**Danio rerio ddx56, Probable ATP-dependent RNA helicase DDX56**

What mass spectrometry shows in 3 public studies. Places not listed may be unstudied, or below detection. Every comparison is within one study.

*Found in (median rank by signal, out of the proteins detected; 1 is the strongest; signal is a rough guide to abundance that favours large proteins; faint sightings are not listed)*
- liver: #2500 of 5200 (1 study)
- PAC2 cells: #3400 of 6400 (1 study)
- larval trunk: #3500 of 6800 (1 study)

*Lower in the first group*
- zebrafish PAC2 embryonic cell line cultured cells | day 28 (late stationary phase) vs day 4 (early exponential phase) | 1.9x (n=3)
- zebrafish PAC2 embryonic cell line cultured cells | day 18 (early stationary phase) vs day 7 (mid-exponential phase) | 1.9x (n=3)